# Proteome of the mouse brain, pooled across four adult ages [1-204 of 6738]

Whole brains were collected from mice aged 4, 8, 12 and 20 months after saline perfusion to remove blood. Proteins were digested and quantified label-free by data-independent acquisition mass spectrometry. Samples from all four ages are combined to describe the adult brain.

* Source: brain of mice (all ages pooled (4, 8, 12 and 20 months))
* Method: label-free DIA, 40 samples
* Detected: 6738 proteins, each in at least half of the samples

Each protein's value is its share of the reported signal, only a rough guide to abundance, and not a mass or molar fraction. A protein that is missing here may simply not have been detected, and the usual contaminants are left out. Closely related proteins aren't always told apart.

| Symbol | Abundance (ppm) |
| --- | --- |
| Tuba4a | 23000 |
| Mbp | 23000 |
| Plp1 | 22000 |
| Tuba1c | 21000 |
| Tubb2a | 21000 |
| Gapdh | 21000 |
| Actb | 19000 |
| Tubb4a | 13000 |
| H2ax | 13000 |
| Atp1a3 | 12000 |
| H4c1 | 11000 |
| Ckb | 10000 |
| H2bc14/H2bc9/H2bc18/… | 10000 |
| H3-5/H3c1/H3c2/… | 9400 |
| Atp1b1 | 8900 |
| Ywhae | 8700 |
| Slc25a4 | 8500 |
| Ywhaz | 8000 |
| Dpysl2 | 6200 |
| Atp5f1b | 6200 |
| Atp5f1a | 6100 |
| Mdh1 | 5800 |
| Cnp | 5100 |
| Pkm | 4900 |
| Aldoa | 4900 |
| Mdh2 | 4800 |
| Slc25a3 | 4500 |
| Ldhb | 4500 |
| Eno1 | 4100 |
| Eef1a2 | 3700 |
| Gnb2 | 3600 |
| Calm1/Calm2/Calm3 | 3500 |
| Tpi1 | 3400 |
| Uchl1 | 3400 |
| Tubb5 | 3300 |
| Cox5a | 3300 |
| Camk2a | 3300 |
| Hspa8 | 3300 |
| Ppia | 3300 |
| Glul | 3200 |
| Atp1a2 | 3200 |
| Gnao1 | 3200 |
| Atp1a1 | 3000 |
| Vdac1 | 2900 |
| Mtco2 | 2900 |
| Slc25a5 | 2900 |
| Aco2 | 2800 |
| Mif | 2800 |
| Nefm | 2700 |
| Gpm6a | 2700 |
| Rab14 | 2600 |
| Thy1 | 2600 |
| Nefl | 2600 |
| Syp | 2600 |
| Eno2 | 2500 |
| Sncb | 2500 |
| Gnb1 | 2500 |
| Mog | 2500 |
| Cycs | 2500 |
| Hsp90aa1 | 2500 |
| Tubb3 | 2500 |
| Got2 | 2400 |
| Ywhag | 2400 |
| Gna13 | 2400 |
| Got1 | 2400 |
| Stxbp1 | 2400 |
| Atp5mf | 2400 |
| Pgam1 | 2400 |
| Snca | 2300 |
| Pebp1 | 2300 |
| Cltc | 2300 |
| Ndufa4 | 2200 |
| Cox6b1 | 2200 |
| Syn2 | 2100 |
| Rab3a | 2100 |
| Ckmt1 | 2100 |
| Ppp3ca | 2100 |
| Slc1a2 | 2100 |
| Tubb4b | 2100 |
| Dnm1 | 2000 |
| Cs | 2000 |
| Basp1 | 1900 |
| Prdx5 | 1900 |
| Atp6v1a | 1800 |
| Syt1 | 1800 |
| Gdi2 | 1800 |
| Nup85 | 1800 |
| Cfl1 | 1800 |
| Cox4i1 | 1800 |
| Rab3c | 1800 |
| Stx1b | 1800 |
| Dlat | 1800 |
| Aldoc | 1700 |
| Arf1 | 1700 |
| Vdac2 | 1700 |
| Ina | 1700 |
| Nsf | 1700 |
| Snap25 | 1600 |
| Rac1 | 1600 |
| Gdi1 | 1600 |
| Atp5o | 1600 |
| Sh3gl2 | 1600 |
| Syn1 | 1600 |
| Cox5b | 1600 |
| Cox6c | 1500 |
| Atp5f1d | 1500 |
| H1-2 | 1500 |
| Psmb3 | 1500 |
| Cplx1 | 1500 |
| Nme1 | 1500 |
| Sod1 | 1500 |
| Pgk1 | 1500 |
| Atp6v1b2 | 1500 |
| Pfn2 | 1500 |
| Ldha | 1500 |
| Atp5pd | 1500 |
| Vamp2 | 1500 |
| Syngr1 | 1400 |
| H2ac20/Hist2h2aa1 | 1400 |
| Hbb-bs | 1400 |
| Dynll1 | 1400 |
| Hnrnpa2b1 | 1400 |
| Acot7 | 1400 |
| Hsp90ab1 | 1400 |
| Pcp4 | 1300 |
| Uqcrc1 | 1300 |
| Ywhah | 1300 |
| Gstm1 | 1300 |
| H1-4 | 1300 |
| Gpm6b | 1300 |
| Ca2 | 1300 |
| Calb1 | 1300 |
| Idh3a | 1300 |
| Hk1 | 1300 |
| Atp5f1c | 1300 |
| Map6 | 1300 |
| Atp5mg | 1300 |
| Atp4a | 1200 |
| Arhgdia | 1200 |
| Atp6v0a1 | 1200 |
| Pdha1 | 1200 |
| Atp6v1e1 | 1200 |
| Psap | 1200 |
| Ywhab | 1200 |
| Rtn3 | 1200 |
| Vsnl1 | 1200 |
| Fkbp1a | 1200 |
| Ap2s1 | 1100 |
| Glud1 | 1100 |
| Slc1a3 | 1100 |
| H1-0 | 1100 |
| Atp1b2 | 1100 |
| Atp2b2 | 1100 |
| Septin7 | 1100 |
| Napb | 1100 |
| Vdac3 | 1100 |
| Slc17a7 | 1100 |
| Slc6a11 | 1100 |
| Uqcrc2 | 1100 |
| Hspd1 | 1100 |
| Hint1 | 1100 |
| Uqcrfs1 | 1100 |
| Syngr3 | 1100 |
| Sptan1 | 1100 |
| Hspe1 | 1100 |
| Gpi | 1100 |
| Crmp1 | 1100 |
| Sirt2 | 1000 |
| Rps27a | 1000 |
| Dynll2 | 1000 |
| Hpca | 1000 |
| Tppp | 1000 |
| Prdx2 | 1000 |
| Mapt | 1000 |
| Ywhaq | 990 |
| Uqcrq | 990 |
| Uqcrb | 990 |
| Atp6v0d1 | 980 |
| Gstp1 | 960 |
| Atp5me | 920 |
| Septin11 | 920 |
| Gng2 | 910 |
| Abat | 910 |
| Prdx1 | 910 |
| Cox7a2 | 910 |
| Cyc1 | 900 |
| Pdhb | 900 |
| Rhog | 890 |
| Prdx6 | 890 |
| Mobp | 880 |
| Slc6a6 | 880 |
| Sod2 | 880 |
| Atp5f1e | 870 |
| Eef1a1 | 870 |
| Ap2m1 | 860 |
| Marcks | 860 |
| Ncam1 | 860 |
| Dld | 860 |
| Rpl3 | 860 |
| Nptn | 850 |
| Atp5pb | 850 |
| Ube2v2 | 850 |
| Ppp2cb | 850 |
| Cldn11 | 840 |

Myelin proteins (Mbp, Plp1, Cnp) rank alongside tubulins, reflecting the large share of white matter and axonal cytoskeleton in whole brain. Neuronal proteins are prominent, including the neuron-specific sodium pump subunit Atp1a3, Camk2a, Uchl1 and neurofilament M. Astrocytes are represented by glutamine synthetase (Glul) and Atp1a2.